== Homo sapiens PYGO2 (Pygopus homolog 2) [Q9BRQ0] ==

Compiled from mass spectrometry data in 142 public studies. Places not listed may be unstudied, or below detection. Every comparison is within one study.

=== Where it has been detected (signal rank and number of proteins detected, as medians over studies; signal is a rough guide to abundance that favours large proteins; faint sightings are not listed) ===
regulatory T cells; no. 1300 of 3100 (1 study)
conventional CD4+ T cells; no. 1500 of 3000 (1 study)
IMR-90 cells; no. 2500 of 7500 (1 study)
SK-N-BE(2) cells; no. 2900 of 7600 (1 study)
prostate cancer cells; no. 3300 of 9600 (1 study)
pancreatic cancer cell lines; no. 2100 of 3500 (1 study)
LNCaP cells; no. 3500 of 8800 (1 study)
SUM159PT cells; no. 3100 of 6400 (1 study)
BT-20 cells; no. 2400 of 4000 (1 study)
melanoma cells; no. 3400 of 7400 (1 study)
MEG-01 cells; no. 3400 of 7400 (1 study)
ovarian tumor; no. 3600 of 8100 (2 studies, 2200 to 5000)
U2OS cells; no. 3500 of 7500 (6 studies, 2100 to 4300)
22Rv1 cells; no. 3100 of 5400 (2 studies, 2600 to 3500)
EBC-1 cells; no. 3500 of 7100 (1 study)
memory T cells; no. 3200 of 5500 (1 study)
PANC-1 cells; no. 3800 of 7800 (3 studies, 3000 to 4500)
BeWo b30 cells; no. 2800 of 4000 (1 study)
colon organoids; no. 3600 of 6800 (1 study)
choroid plexus organoids; no. 3600 of 6300 (1 study)
naive T cells; no. 3400 of 5400 (1 study)
pancreatic cancer cells; no. 3900 of 7000 (2 studies, 3800 to 3900)
K029A cells; no. 3700 of 6300 (1 study)
SK-MEL-2 cells; no. 3800 of 6600 (1 study)
MM.1S cells; no. 3900 of 6900 (2 studies, 3100 to 4700)
HCT116 cells; no. 4100 of 7500 (8 studies, middle half 3800 to 5100)
PSN1 cells; no. 4500 of 8900 (1 study)
HMC3 cells; no. 4300 of 8200 (1 study)
A2780 cells; no. 4100 of 7300 (1 study)
HEK293T cells; no. 4400 of 8500 (7 studies, 3100 to 6600)
iPSC-derived dopaminergic neurons; no. 4600 of 8800 (1 study)
mammary xenograft tumor (Homo sapiens with Mus musculus); no. 4400 of 8100 (1 study)
NCI-H292 cells; no. 3800 of 6000 (1 study)
VL-17A cells; no. 3900 of 6100 (1 study)
NCI-H2030 cells; no. 4000 of 6200 (1 study)
HPAC cells; no. 4000 of 6100 (1 study)
MCF-7 cells; no. 4300 of 7300 (6 studies, 3600 to 4700)
Huh7 cells; no. 4800 of 9000 (4 studies, 4600 to 6800)
VCaP cells; no. 4000 of 6300 (2 studies, 3300 to 4700)
DU145 cells; no. 4000 of 6000 (1 study)
neurons; no. 3900 of 5800 (1 study)
iPSC-derived endothelial cells; no. 4200 of 6700 (1 study)
prostate cancer organoids; no. 4300 of 7100 (1 study)
neural progenitor cells; no. 3900 of 5700 (1 study)
HUVEC; no. 4500 of 7700 (2 studies, 3400 to 5700)
LM2 cells; no. 4500 of 7400 (1 study)
OPM-2 cells; no. 4700 of 8100 (1 study)
PC-3 cells; no. 4600 of 7600 (3 studies, 3500 to 4800)
cancer cell lines; no. 4300 of 6600 (1 study)
embryonic stem cells; no. 5100 of 9300 (2 studies, 4500 to 5700)
jejunal enteroids; no. 4400 of 6700 (1 study)
colon cancer cells; no. 4200 of 6100 (1 study)
MDA-MB-231 cells; no. 5200 of 9300 (5 studies, 3800 to 5900)
SW480 cells; no. 4600 of 7500 (2 studies, 3000 to 6200)
SNU-C5 cells (Homo sapiens with Escherichia coli); no. 5100 of 9100 (1 study)
QBI-293 cells; no. 4500 of 7000 (1 study)
H441 cells; no. 4700 of 7700 (2 studies, 4600 to 4900)
MDA-MB-468 cells; no. 5600 of 11000 (1 study)
MFM223 and MDA-MB-231 cells; no. 4500 of 6900 (1 study)
LP-1 cells; no. 4900 of 8100 (1 study)
Jurkat cells; no. 5000 of 8300 (2 studies, 4500 to 5500)
SNU-C5 cells; no. 4900 of 8000 (1 study)
HT-29 cells; no. 5300 of 9400 (2 studies, 4900 to 5800)
HepG2 cells; no. 5200 of 8900 (2 studies, 4800 to 5600)
SH-SY5Y cells; no. 4900 of 7500 (5 studies, 4500 to 5200)
iPSC-derived cardiomyocytes; no. 5900 of 11000 (1 study)
T47D cells; no. 4700 of 6900 (1 study)
A549 cells; no. 5300 of 8600 (4 studies, 4600 to 5800)
A375 cells; no. 5000 of 8000 (3 studies, 2400 to 5500)
MIA PaCa-2 cells; no. 4800 of 7000 (3 studies, 3500 to 5100)
DLD-1 cells; no. 5600 of 9300 (2 studies, 5500 to 5600)
NCI-H660 cells; no. 5600 of 9500 (1 study)
lymphoma cell lines; no. 5600 of 9100 (1 study)
MEL202 R625G-DEG cells; no. 5200 of 7900 (1 study)
foreskin fibroblasts; no. 5600 of 9000 (1 study)
MV4-11 cells; no. 5400 of 8400 (2 studies, 5100 to 5700)
induced pluripotent stem cells; no. 5600 of 8800 (4 studies, 4400 to 6400)
HAP1 cells; no. 5200 of 7600 (1 study)
HT-1080 cells; no. 5500 of 8500 (2 studies, 5300 to 5700)
embryoid bodies; no. 6400 of 9500 (1 study)
Merkel cell carcinoma xenograft tumor (Homo sapiens with Mus musculus); no. 6900 of 11000 (1 study)
lung; no. 6700 of 9800 (2 studies, 5900 to 7400)
1321N1 cells; no. 7500 of 11000 (1 study)

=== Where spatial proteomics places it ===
nucleus; U2OS cells, NCI-H1568 cells, NCI-H1975 cells, NCI-H2009 cells, NCI-H727 cells
nucleosol; HCC827 cells, MCF7 cells, NCI-H322 cells

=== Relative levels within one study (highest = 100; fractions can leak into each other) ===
HCC1599 cells 100, SUM185PE cells 82, HCC2157 cells 70, MDA-MB-468 cells 68, down to BT-549 cells 53
PANC-1 cells 100, MIA PaCa-2 cells 72, HPAC cells 56, Panc 10.05 cells 29, down to AsPC-1 cells 17

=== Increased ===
H9 human embryonic stem cells differentiating into induced neurons by NGN2 induction | day 4 vs day 0 of neuronal differentiation | 1.3× (n=2)
H9 human embryonic stem cells differentiating into induced neurons by NGN2 induction | day 8 vs day 0 of neuronal differentiation | 1.4× (n=2)
human H9 embryonic stem cell-derived induced neurons at day 12 of differentiation | FAM134C-GFP rescue vs double knockout without rescue | 1.4× (n=3)
human induced pluripotent stem cells differentiated into keratinocytes in culture | passage 0 vs day 17 of differentiation | 1.8× (n=5)
human KOLF2.1J iPSCs differentiated into neurons in culture | day 3 of neuronal differentiation vs undifferentiated iPSCs | 1.5× (n=5)
human K029A melanoma cells | chronic BRAF-inhibitor resistant vs parental, both DMSO-treated | 2.4× (n=3)
human SH-SY5Y neuroblastoma cells | differentiated vs undifferentiated, wild type | 2× (n=3)
human naive pluripotent stem cells differentiated in 2D culture toward trophectoderm | 2% DMSO vs N2B27 medium without DMSO | 1.6×

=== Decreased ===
human A375 melanoma cells | CR-1-31-B (10 nM, 36 h) vs DMSO | 2.2× (n=4)
BRAF-inhibitor-resistant human A375R melanoma cells selected with PLX4032 | CR-1-31-B (10 nM, 36 h) vs DMSO | 1.8× (n=4)
human HEK293T cells | DMAC1 knockout vs wild type | 2.2× (n=3)
human HEK293T cells | NDUFB10 knockout vs wild type | quantified only in wild type (n=3)
human HEK293T cells | MG132 vs DMSO in cysteine-free medium | 1.8× (n=4)
human HMC3 microglial cells | narciclasine (24 h) vs DMSO | 2.7× (n=3)
human HMC3 microglial cells | Torin2 (24 h) vs DMSO | 2× (n=3)
human hiPSC-derived Ngn2-induced neurons vs human hiPSCs | Ngn2-induced neurons (18 days) vs hiPSCs | 3.1× (n=2)
human iPSC-derived cardiomyocytes | day 60 vs day 5 of maturation, cTnC D65A mutant | quantified only in D65A day 5 (n=3)
human KOLF2.1J iPSCs differentiated into neurons in culture | day 14 of neuronal differentiation vs undifferentiated iPSCs | 1.7× (n=5)
human KOLF2.1J iPSCs differentiated into neurons in culture | day 21 of neuronal differentiation vs undifferentiated iPSCs | 2.1× (n=5)
human KOLF2.1J iPSCs differentiated into neurons in culture | day 28 of neuronal differentiation vs undifferentiated iPSCs | 2.1× (n=5)
human Ff-I01 iPSCs differentiated into hepatocyte-like cells in 2D culture | day 13 of differentiation vs day 0 iPSCs | 1.7× (n=3)
human Ff-I01 iPSCs differentiated into hepatocyte-like cells in 2D culture | day 17 of differentiation vs day 0 iPSCs | 4.4× (n=2)
human Ff-I01 iPSCs differentiated into hepatocyte-like cells in 2D culture | day 21 of differentiation vs day 0 iPSCs | 2.8× (n=3)
human LNCaP prostate cancer cells vs human RWPE-1 benign prostate epithelial cells | LNCaP prostate cancer cells vs benign RWPE-1 cells, both in MEM | 1.5× (n=3)
human LNCaP cells | compound T (48 h) vs DMSO | 1.5× (n=3)
human MCF7 breast cancer cells | STARD7 shRNA knockdown vs control shRNA | 2.6× (n=3)
human MDA-MB-231 breast cancer cells | palbociclib (7 days) vs DMSO, in serum-containing medium | 1.4× (n=2)
human MDA-MB-231 breast cancer cells | palbociclib (7 days) vs DMSO, serum-free medium for the last 24 h | 1.4× (n=3)
human pancreatic ductal adenocarcinoma cells | JWJ-01-306 (5 days) vs DMSO | 1.5× (n=3)
human PC3 cells | compound T (48 h) vs DMSO | 1.6× (n=3)
human ReNcell neural stem cells differentiated into neurons | day 18 vs day 0 of neuronal induction, 2D culture | 1.5× (n=2)
human ReNcell neural stem cells differentiated into neurons | day 8 vs day 0 of neuronal induction, 3D culture | 1.5× (n=2)
human ReNcell neural stem cells differentiated into neurons | day 18 vs day 0 of neuronal induction, 3D culture | 1.8× (n=2)
human SKOV3-IP1 ovarian cancer cells | 500 nM decitabine vs untreated | 1.9× (n=3)
human SW1222 colorectal cancer cells | acidic pH 6.4 vs pH 7.4, both in hypoxia | 1.7× (n=3)
PMA-differentiated human THP-1 macrophages | MVA infection (12 h) vs mock-infected (12 h) | 2.2× (n=2)
PMA-differentiated human THP-1 macrophages | MVA infection with cytosine arabinoside (12 h) vs mock-infected (12 h) | 2.6× (n=2)

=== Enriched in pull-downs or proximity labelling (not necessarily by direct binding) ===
co-immunoprecipitations from human A549-ACE2 cells | anti-SND1 pull-down vs IgG, uninfected cells | 3.6× (n=2)
co-immunoprecipitations from human A549-ACE2 cells | anti-SND1 pull-down vs IgG, SARS-CoV-2 infected cells | 3.1× (n=2)
anti-IGF2BP3 or control IgG immunoprecipitates from human HCT116 cells | anti-IGF2BP3 pull-down vs control IgG, DMSO vehicle | quantified only in IGF2BP3 DMSO (n=3)
APEX proximity-labelling streptavidin pull-downs from human HEK293 cells expressing mu-opioid receptor | EYA4-APEX vs cytosolic APEX | 5.8× (n=3)
streptavidin pull-downs of biotinylated proteins from human HEK293T cells | C-terminal BirA-PAX3-FOXO1 proximity labelling vs BirA alone | quantified only in C-BirA PAX3-FOXO1 (n=4)
anti-IgG, anti-CXXC1 and anti-SETD1 immunoprecipitations from human multiple myeloma cells | CXXC1 pull-down vs IgG control | quantified only in CXXC1 IP (n=4)
neutravidin pull-downs of biotinylated proteins from human NB4 cells expressing BirA ligase | C/EBPα p30-BirA vs BirA alone | quantified only in p30-BirA (n=4)
streptavidin pull-downs from human U2OS cells expressing myc-BirA* constructs | myc-BirA*-TLE1 proximity labelling vs myc-BirA* alone | quantified only in TLE1 bait (n=2)
streptavidin pull-downs from human U2OS cells expressing myc-BirA* constructs | myc-BirA*-TLE3 proximity labelling vs myc-BirA* alone | quantified only in TLE3 bait (n=2)

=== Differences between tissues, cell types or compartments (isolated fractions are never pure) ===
Homo sapiens HEK293F cells | nuclear fraction vs cytoplasmic fraction | quantified only in nucleus input (n=4)
Homo sapiens | HepG2 cells vs PH5CH hepatocytes | 1.7× lower (n=3)
Homo sapiens | HUVECs vs iPSCs | 3.5× higher (n=3)

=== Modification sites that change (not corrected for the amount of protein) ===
S279 phosphorylation (Q9BRQ0): human ML-1 cells | 10% serum (10 min) vs untreated | 130× lower (n=4)
S40 phosphorylation (Q9BRQ0): human PANC-1 pancreatic carcinoma cells | vvDD-IL2 vaccinia virus infection vs mock | 1.5× lower (n=4)
S40 phosphorylation (Q9BRQ0): human retinal pigment epithelial cells | okadaic acid vs untreated | 1.5× lower (n=3)
S48 phosphorylation (Q9BRQ0): human BT-474 cells | 10% serum (10 min) vs untreated | 5.6× higher (n=4)
S48 phosphorylation (Q9BRQ0): human cardiac myocytes (HCM) in culture | 10% serum (10 min) vs untreated | 3.5× higher (n=4)
S48 phosphorylation (Q9BRQ0): human DLD-1 cells | 10% serum (10 min) vs untreated | 5.7× higher (n=4)
S48 phosphorylation (Q9BRQ0): human HaCaT cells | 10% serum (10 min) vs untreated | 6.6× higher (n=4)
S48 phosphorylation (Q9BRQ0): human ML-1 cells | 10% serum (10 min) vs untreated | 4.3× higher (n=4)
S48 phosphorylation (Q9BRQ0): human OVCAR5 ovarian cancer cells | cisplatin for 24 h vs untreated, V5-CT45 cells | 2.1× lower (n=4)
S48 phosphorylation (Q9BRQ0): human SU-DHL-4 cells | additional 10% serum (10 min) vs untreated | 2.3× higher (n=4)
S97 phosphorylation (Q9BRQ0): human BL-2 Burkitt lymphoma cells | 30 min anti-IgM stimulation vs unstimulated, both with DMSO solvent | 1.6× lower (n=2)
S97 phosphorylation (Q9BRQ0): human PANC-1 pancreatic carcinoma cells | vvDD-IL2 vaccinia virus infection vs mock | 1.7× lower (n=4)
T302 phosphorylation (Q9BRQ0): human 5637 bladder cancer cells | hypoxia and glucose deprivation vs normoxia and glucose-replete | 1.8× lower (n=3)
T302 phosphorylation (Q9BRQ0): human 59M ovarian cancer cells | CT45 siRNA vs control siRNA, untreated | 1.9× lower (n=4)
T302 phosphorylation (Q9BRQ0): human 59M ovarian cancer cells | CT45 siRNA vs control siRNA, carboplatin | 1.9× lower (n=4)
T302 phosphorylation (Q9BRQ0): human NCI-H358 lung cancer cells | MRTX1257 (24 h) vs DMSO | 1.5× higher (n=4)
T302 phosphorylation (Q9BRQ0): human HCT116 cells | Salmonella infection (30 min) vs uninfected | 1.8× lower (n=3)
T302 phosphorylation (Q9BRQ0): human HCT116 cells | Salmonella infection (2 h) vs uninfected | 1.6× lower (n=3)
T302 phosphorylation (Q9BRQ0): human foreskin fibroblast HFF-1 cells | monkeypox virus infection (24 h) vs mock | quantified only in mock 24 h (n=5)
T302 phosphorylation (Q9BRQ0): human retinal pigment epithelial cells | USP7 inhibitor (4 h) vs untreated | 1.3× lower (n=2)
T302 phosphorylation (Q9BRQ0): human RPE1 epithelial cells | DYRK1B-SFB overexpression (doxycycline, 36 h) vs DYRK1B control line | 2× lower (n=2)
T302 phosphorylation (Q9BRQ0): differentiated human SGBS adipocytes at day 12 | 2 µM rosiglitazone vs solvent control | 2.7× lower (n=4)